== hssR Heme response regulator HssR, Staphylococcus aureus ==

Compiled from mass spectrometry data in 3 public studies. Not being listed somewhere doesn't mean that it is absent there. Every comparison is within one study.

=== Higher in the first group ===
- A549 cell infection environment vs TSB medium [ciprofloxacin-resistant Staphylococcus aureus (strain NCTC 8325 background)]: 1.6x (n=3)
- A549 cell infection environment vs TSB medium [ciprofloxacin-sensitive Staphylococcus aureus (strain NCTC 8325 background)]: 4.2x (n=3)

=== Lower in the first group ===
- crizotinib (0.5x MIC, 2 h) vs untreated [S. aureus Newman cultured in TSB]: 1.5x (n=3)
- monensin-resistant mutant 2 vs susceptible parent strain [Staphylococcus aureus USA300 JE2 strains grown in Mueller-Hinton broth]: 1.6x (n=2)
- monensin-resistant mutant 4 vs susceptible parent strain [Staphylococcus aureus USA300 JE2 strains grown in Mueller-Hinton broth]: 1.7x (n=2)